Title: Itga7 – Integrin alpha-7 in Mus musculus [Q61738]

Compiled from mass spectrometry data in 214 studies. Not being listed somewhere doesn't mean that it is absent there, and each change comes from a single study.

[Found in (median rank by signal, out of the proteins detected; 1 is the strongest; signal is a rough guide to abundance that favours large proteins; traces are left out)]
gonadal white adipocytes  #460 of 7600 (1 study)
middle cerebral artery  #190 of 1100 (1 study)
lung fibroblasts  #520 of 7100 (1 study)
C2C12 myotubes  #380 of 3700 (4 studies, 190 to 780)
gonadal white adipose tissue  #230 of 1000 (1 study)
subcutaneous adipose tissue  #600 of 6200 (2 studies, 510 to 690)
diaphragm  #660 of 6100 (1 study)
adipose tissue  #690 of 6500 (1 study)
muscle satellite cells  #480 of 2700 (1 study)
primary myoblasts  #670 of 5000 (2 studies, 470 to 880)
cardiomyocytes  #620 of 3900 (2 studies, 420 to 810)
heart infarct border zone  #530 of 2900 (1 study)
visceral adipose tissue  #790 of 6300 (2 studies, 540 to 1000)
subcutaneous white adipose tissue  #780 of 6100 (3 studies, 750 to 940)
gonadal adipose tissue  #820 of 6400 (1 study)
GT1-7 cells  #630 of 3700 (1 study)
epididymal white adipose tissue  #730 of 4800 (5 studies, 400 to 1200)
right ventricle  #760 of 4800 (4 studies, 630 to 860)
thoracic aorta  #990 of 7900 (1 study)
left atrium  #820 of 5300 (2 studies, 580 to 1100)
sciatic nerve  #910 of 6400 (5 studies, 680 to 1100)
left ventricle  #780 of 4700 (6 studies, 420 to 870)
muscle stem cells  #890 of 5900 (2 studies, 300 to 1500)
dorsal root ganglion  #1000 of 7900 (3 studies, 550 to 1300)
heart  #700 of 3400 (35 studies, middle half 600 to 960)
right atrium  #900 of 5500 (2 studies, 650 to 1100)
C2C12 cells  #1000 of 7200 (1 study)
small mesenteric artery  #410 of 1100 (1 study)
intestinal smooth muscle  #390 of 960 (1 study)
heart left ventricle  #610 of 2200 (5 studies, 370 to 870)
stomach  #1200 of 7700 (3 studies, 980 to 2200)
circle of Willis  #920 of 4000 (1 study)
glomeruli  #1500 of 9700 (1 study)
brain endothelial cells  #980 of 4300 (5 studies, 760 to 2100)
tendon  #920 of 3600 (1 study)
aortic root  #760 of 2400 (1 study)
soleus muscle  #1000 of 4200 (7 studies, 890 to 1600)
forebrain  #1400 of 7600 (1 study)
muscle-tendon junction  #970 of 3400 (1 study)
large intestine  #1400 of 7300 (1 study)
cerebral microvessels  #830 of 2300 (1 study)
cortical astrocytes  #1400 of 6500 (1 study)
brown adipose tissue  #1100 of 4300 (11 studies, middle half 1100 to 1600)
extensor digitorum longus muscle  #1000 of 3400 (2 studies, 970 to 1100)
superior mesenteric artery  #880 of 2400 (1 study)
aorta  #1200 of 4400 (3 studies, 600 to 2200)
gastrocnemius muscle  #1100 of 3400 (5 studies, 820 to 1900)
flexor digitorum brevis muscle  #800 of 1700 (1 study)
skeletal muscle  #1300 of 3500 (14 studies, middle half 920 to 1500)
intestine  #1900 of 7600 (3 studies, 1400 to 4900)
triceps brachii muscle  #1000 of 2000 (1 study)
skeletal muscle fibers  #1000 of 1800 (1 study)
tibialis anterior muscle  #1200 of 2400 (2 studies, 1100 to 1300)
muscle  #1400 of 3500 (2 studies, 1300 to 1500)
mammary xenograft tumor (Homo sapiens with Mus musculus)  #2200 of 8100 (1 study)
quadriceps muscle  #1400 of 3100 (3 studies, 1300 to 2000)
cecum  #1700 of 4200 (1 study)
back skin dermis  #1100 of 1900 (1 study)
colon  #1500 of 3400 (11 studies, middle half 1400 to 2000)
spinal cord neural stem cells  #2000 of 5400 (1 study)
aortic arch  #1200 of 1900 (2 studies, 960 to 1400)
kidney glomerulus  #2600 of 8800 (1 study)
podocytes  #2400 of 7400 (1 study)
astrocytes  #2400 of 6800 (2 studies, 2200 to 2600)
mesangial cells  #1800 of 3500 (1 study)
distal colon  #2600 of 6000 (1 study)
proximal colon  #2600 of 5900 (1 study)
corpus callosum  #2400 of 4500 (1 study)
rectus femoris muscle  #1900 of 2700 (1 study)
jejunum  #3200 of 7600 (2 studies, 1600 to 4900)
ML-1 cells  #3200 of 7000 (1 study)
liver  #3400 of 7800 (5 studies, 1700 to 6900)
glomerulus  #3100 of 6200 (4 studies, 1600 to 3200)
small intestine  #3000 of 6000 (2 studies, 2900 to 3100)
paw skin  #3300 of 6900 (2 studies, 2800 to 3800)
spinal cord stem cell cultures  #2900 of 4900 (1 study)
hepatoma cells  #3900 of 8600 (1 study)
pancreatic cancer cells  #3600 of 7100 (1 study)
cortex  #3600 of 6700 (1 study)
nucleus pulposus  #2900 of 4300 (1 study)
kidney  #3600 of 6700 (5 studies, 1900 to 5500)
lung  #3900 of 7400 (8 studies, middle half 3100 to 4100)
colon (Mus musculus with Citrobacter rodentium)  #3200 of 4700 (1 study)
ileum  #3700 of 6100 (1 study)
spleen  #4300 of 7600 (2 studies, 4100 to 4400)
hippocampus  #4200 of 7100 (4 studies, 3500 to 4800)
Th17 cells  #4100 of 6000 (1 study)
brain  #4200 of 6600 (11 studies, middle half 3800 to 4700)
ovary  #4400 of 6900 (2 studies, 3700 to 5000)
embryonic fibroblasts  #4800 of 7800 (4 studies, 3500 to 5800)
hypothalamus  #4500 of 6700 (2 studies, 4100 to 4800)
cerebral cortex  #4700 of 7200 (3 studies, 4200 to 5000)
kidney tubules  #4600 of 6600 (1 study)
Th2 cells  #4900 of 7200 (1 study)
thalamus  #5500 of 8800 (1 study)
testis  #5800 of 8600 (1 study)
striatum  #5900 of 8800 (1 study)

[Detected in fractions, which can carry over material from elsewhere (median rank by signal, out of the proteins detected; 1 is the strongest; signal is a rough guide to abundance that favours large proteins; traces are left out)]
C2C12 cells, extracellular vesicles  #120 of 540 (1 study)
urinary bladder, integral membranes  #230 of 1800 (1 study)
adipocytes, extracellular vesicles  #260 of 1800 (1 study)
primary myoblasts, cytoplasm  #430 of 3800 (1 study)
C2C12 myotubes, culture medium  #240 of 1200 (1 study)
HCA1 hepatocellular carcinoma cells, extracellular vesicles  #170 of 560 (1 study)
gonadal white adipocytes, culture medium  #640 of 6900 (1 study)
heart, integral membranes  #260 of 1100 (1 study)
heart, membranes  #520 of 3800 (2 studies, 300 to 740)
brain endothelial cells, extracellular vesicles  #700 of 4900 (1 study)
C2C12 cells, cytoplasm  #860 of 6900 (1 study)
lung, extracellular vesicles  #700 of 2600 (1 study)
gastrocnemius muscle, soluble fraction  #960 of 4300 (1 study)
heart left ventricle, soluble fraction  #970 of 3800 (1 study)
brown adipose tissue, mitochondria  #1100 of 4300 (1 study)
brain and spinal cord, myelin  #1300 of 4400 (1 study)

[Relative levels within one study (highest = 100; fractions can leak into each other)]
tendon 100, muscle-tendon junction 87, skeletal muscle 26
subcutaneous white adipose tissue 100, gonadal adipose tissue 99, stomach 77, heart 68, down to kidney 8
sciatic nerve 100, dorsal root ganglion 60, paw skin 14, dorsal spinal cord 6
fractions of 4T1 cells: small extracellular vesicles 100, motile vesicles 41, blebbisomes 13, 2800 g pellet 13, down to large extracellular vesicles 8

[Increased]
adipocyte-derived extracellular vesicles from epididymal white adipose tissue of male C57BL/6J mice, isolated by ultracentrifugation | obese vs lean mice, ultracentrifugation-isolated AdEVs | 1.7× (n=4)
adipocyte-derived extracellular vesicles from epididymal white adipose tissue of male C57BL/6J mice, isolated by size-exclusion chromatography | obese vs lean mice, SEC-isolated AdEVs | 2× (n=4)
whole aorta of Srf-floxed mice treated with tamoxifen | smooth muscle Srf knockout vs Cre-negative control | 1.7× (n=6)
whole aorta of Srf-floxed mice treated with tamoxifen | smooth muscle Srf knockout vs Cre-negative control, both infused with angiotensin II | 1.8× (n=6)
cytoplasmic fraction of bone marrow cells from INR leukemic mice co-cultured with bone marrow endothelial cells | Compound 27 Elovl1 inhibitor (5 days) vs vehicle | 1.9× (n=3)
membrane fraction of bone marrow cells from INR leukemic mice co-cultured with bone marrow endothelial cells | Compound 27 Elovl1 inhibitor (7 days) vs vehicle | 1.8× (n=3)
decellularized extracellular matrix of colon from mice | DSS colitis day 80 vs healthy | 2.7× (n=5)
inguinal white adipose tissue of adult male C57BL/6J mice | high-fat diet-induced obesity vs chow-fed control | 1.9× (n=5)
kidney of C57BL/6J mice | 4 weeks vs 1 week of age | 1.9× (n=10)
primary myoblasts isolated from mouse gastrocnemius muscle and expanded in culture | ERK inhibitor (24 h) vs DMSO | 3× (n=3)
back skin of mice | old vs young | 1.4× (n=4)
subcutaneous white adipose tissue of adult male C57BL/6 mice | high-fat diet vs control diet | 1.8× (n=6)

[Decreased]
epididymal visceral white adipose tissue of mice | 8 weeks high-fat diet vs 8 weeks regular chow | 2.2× (n=5)
epididymal visceral white adipose tissue of mice | 4 weeks high-fat diet then 4 weeks chow vs 8 weeks regular chow | 3.2× (n=5)
medium conditioned for 24 h by gonadal white adipose tissue adipocytes from high-fat-diet-fed mice | medium from Atg7 knockout adipocytes vs medium from wild type adipocytes, both on high-fat diet | 3.5× (n=4)
hearts of 26-day-old Bud23 fl/fl mice | Bud23 knockout (Mck-Cre) vs Cre-negative littermate control | 1.6× (n=3)
superior mesenteric artery of 14-week-old mice | smooth muscle-specific LRP1 knockout vs wild type | 1.7× (n=4)

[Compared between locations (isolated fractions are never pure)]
extracellular vesicles from mouse 4T1 breast cancer cells | MoVes vs small EVs | 2.2× lower (n=3)
extracellular vesicles from mouse 4T1 breast cancer cells | MoVes vs large EVs | 4.4× higher (n=3)
Mus musculus | brain capillary fraction vs whole brain lysate | 6.2× higher (n=4)
Mus musculus | isolated brain endothelial cells vs full brain tissue | 95× higher (n=4)
Mus musculus | dorsal spinal cord vs dorsal root ganglia | 8.7× lower (n=6)
Mus musculus | cranial vs spinal motor neurons, both untreated at 0 h | 2.8× higher (n=2)
laser-capture microdissected regions of mouse small intestine | crypt region (Paneth cell-enriched) vs smooth muscle | 4.3× lower (n=3)
Mus musculus nuclear extract | kidney vs liver, ZT4 | quantified only in Kidney ZT4 (n=3)
soleus muscle of mice, dissected into parts | tendon vs central muscle | 3.6× higher (n=4)

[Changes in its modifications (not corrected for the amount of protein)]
Y1120 phosphotyrosine (Q61738): mouse NMuMG mammary epithelial cells stably expressing the indicated construct | Fgfr2 lacking exon 18 vs full-length Fgfr2 | 1.5× lower (n=3)